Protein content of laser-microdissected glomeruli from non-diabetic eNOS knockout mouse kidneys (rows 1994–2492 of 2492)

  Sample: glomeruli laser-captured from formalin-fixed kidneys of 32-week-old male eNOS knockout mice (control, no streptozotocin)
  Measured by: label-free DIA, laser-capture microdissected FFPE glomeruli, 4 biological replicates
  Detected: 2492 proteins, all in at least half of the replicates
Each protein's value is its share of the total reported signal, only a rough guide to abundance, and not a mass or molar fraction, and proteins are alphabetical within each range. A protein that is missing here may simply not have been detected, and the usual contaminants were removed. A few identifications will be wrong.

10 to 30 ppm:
Aarsd1; Abcb1b/Abcb4/Abcb1a; Abcb8; Abhd16a; Abr; Acot4; Acsm5; Actr10.
Acyp2; Ago2; Agps; Aimp1; Akap12; Akr1c13; Akr1e2; Aldh16a1.
Aldh5a1; Ap1s1; Apob; Apool; App; Araf; Arfgap2; Arfip1.
Arhgap18; Arhgef1; Arhgef2; Arl2; Arsb; Aspa; Atad1; Atad3a.
Atp2b4; Atp6v0a1; Bckdk; Bid; Bst2; C1qa; C8a; C8b.
Ca5b; Cad; Cadm4; Calml4; Camk1; Caskin2; Cast; Cbs.
Ccar1; Ccdc136; Ccs; Cd200; Cd36; Cd55; Cd82; Cd9.
Cdc42bpb; Cdc42ep1; Cdh5; Cenpv; Cers2; Chchd6; Chil3; Chmp2a.
Ckap5; Clasp2; Cluh; Cnn1; Cnot1; Commd3; Cope; Cops2.
Cpb2; Cpsf1; Crocc; Cryab; Cstf2; Ctsa; Ctsh; Cul3.
Cyp2s1; Czib; Dcn; Ddc; Ddx42; Ddx46; Dnaja3; Dnajc11.
Dnajc8; Dock1; Dock5; Drg1; Dst; Dtymk; Eci3; Ecpas.
Edc4; Eif2a; Eif3g; Eif3h; Eif3j1/Eif3j2; Emc1; Emc10; Enah.
Endog; Entpd5; Epn3; Eppk1; Erap1; Erbin; Erc1; Ergic1.
Ero1a; Evpl; Exoc1; Exoc2; Exoc3; Exoc4; Exoc7; Faf1.
Faf2; Fam151a; Fcho2; Fmo5; Fn3krp; Fyn; G3bp2; Gaa.
Gak; Gatd1; Gbp2; Gfm1; Gfpt1/Gfpt2; Glb1; Glrx5; Gmps.
Gnao1; Gns; Gorasp2; Gtf2i; Gvin1; H2-Ab1; H6pd; Hcfc1.
Hdhd3; Hexa; Hip1; Homer3; Hook3; Hsd3b4; Hsdl2; Htra1.
Idi1; Ifi35; Ighg1; Iigp1; Inhca; Ipo5; Isca2; Itga5.
Kpna4; L2hgdh; Lama1; Lgals3bp; Lipa; Lrp1; Lrrfip1; Lsm4.
Lsp1; Luzp1; Lxn; Lzic; Man2b2; Man2c1; Manba; Maoa.
Map2k2; Mars1; Mbl1; Me3; Metap2; Mogs; Mpst; Mrpl21.
Mrpl38; Mrpl43; Mrpl45; Mrpl9; Mrps23; Mrps27; Mrps30; Mrps5.
Msi2; Mthfd1l; Mtx1; Naprt; Nceh1; Ndufa8; Ndufb4; Ndufs6.
Necap1; Necap2; Nek7; Nenf; Neu1; Nexn; Nfic; Nfkb2.
Nfu1; Nipsnap2; Nln; Nop58; Nqo1; Nrdc; Nsdhl; Nsun2.
Nt5c; Nudc; Nudcd2; Nudt3; Nudt8; Nup93; Opa1; Osbp.
Pald1; Papss1; Papss2; Parvb; Pcyox1; Pdcd4; Pdgfrb; Pdhx.
Pfkm; Pgghg; Pglyrp2; Phldb2; Phyh; Pi4ka; Pip4k2a; Pithd1.
Pitrm1; Pklr; Pkn1; Pkp4; Pla2g4a; Plcl1; Pmpca; Pmpcb.
Pnpo; Ppat; Ppfibp1; Ppic; Ppif; Ppp6c; Prkar1a; Prkca.
Prkcd; Prkg1; Prpf6; Prpsap2; Prune1; Psmd4; Psph; Ptpn1.
Ptpn23; Ptpn6; Ptpn9; UPF0598 protein C8orf82 homolog (Q8VE95); Qprt; Qsox1; Rab11fip5; Rab21.
Rad23a; Rai14; Ranbp2; Rangap1; Rbsn; Rcn2; Rdh16; Reg3b.
Rmdn3; Rock1; Rp2; Rprd1b; Rragd/Rragc; Rtn4ip1; Sart3; Scamp3.
Scfd1; Scrib; Scrn3; Sec16a; Selenop; Septin4; Serhl; Serpinb2.
Serpinb5; Serpinf1; Sf3b6; Sh3glb2; Shpk; Shroom3; Skic8; Slc12a3.
Slc22a12; Slc22a6; Slc25a15; Slc25a35; Slc2a2; Slc8a1; Slc9a1; Slfn5.
Slirp; Smap1; Smarca5; Smc3; Smtn; Spcs2; Spp2; Srp14.
Srp68; Srsf10; Srsf4; Stag1; Steap4; Stim1; Stoml2; Strap.
Sts; Stt3b; Stxbp2; Stxbp3; Sun1; Supt16h; Supt5h; Syne1.
Sypl1; Tbc1d9b; Tbcd; Tbcel; Tcerg1; Tes; Tfam; Thop1.
Thumpd1; Timm44; Tm9sf3; Tmem33; Tmt1b; Tmx2; Tom1l2; Tomm34.
Tomm40; Tpmt; Tra2a; Trappc1; Trip10; Trnt1; Ttll12; Ttn.
Twf2; Uba3; Ubr4; Uchl5; Ugdh; Umps; Unc45a; Uroc1.
Usp15; Vps11; Vps25; Vps45; Wdr13; Xdh; Yap1; Znf326.

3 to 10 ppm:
Aadac; Abcb7; Afap1; Afg1l; Agpat3; Aldh1a2; Amt; Ap3d1; Arf5; Armc8; Atl3; Atp11a; Atp6ap1; Babam2; C1qc; Coa3.
Col5a1; Colgalt1; Cyp2a4; Ddx19a; Dhrs7; Dmd; Dzip1l; Eif5b; Fdxr; Fech; Fnta; Fuca2; Fxn; Gipc2; Gldc; Golga2.
Golim4; Htra2; Ipo7; Klc4; Klk1; Lactb; Lamtor5; Lars2; Manf; Mapk14; Mapkapk2/Mapkapk3; Mcur1; Me2; Memo1; Mmab; Mpi.
Mrpl4; Mrpl49; Mtor; Ndufaf4; Nfyc; Nhlrc2; Niban1; Nipsnap3b; Nudt14; Optn; Ig alpha chain C region (P01878); Pea15; Pf4; Pitpnb; Plekha7; Plod2.
Plxdc2; Pml; Prps2; Prrc2c; Ptges2; Pvalb; Rap1gds1; Rhot2; Rigi; Sar1a; Scpep1; Slc12a9; Slc43a2; Smarca4/Smarca2; Snap47; Snx4.
Sod3; Srp54; Ssr3; Syne2; Taco1; Tbc1d1; Tdrp; Tmem126a; Tpp2; Tsfm; Ttc36; Uba7; Usp10; Xrn2; Yme1l1; Yod1.

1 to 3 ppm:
Atp13a1; Cobll1; Cyp4a12b/Cyp4a12a; Gopc; Igf2r; Mrps22; Mrps34; Myh1; Nubpl; Nucb2; Nudt2; Obp1a; Opa3; Pcbd2; Pdk1; Pdp2; Pfkp; Pnpla6; Ptpn13.
Pyroxd2; Rars2; Slc12a7; Triobp; Txnrd2; Uap1; Vwa1.

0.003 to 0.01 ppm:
Retsat.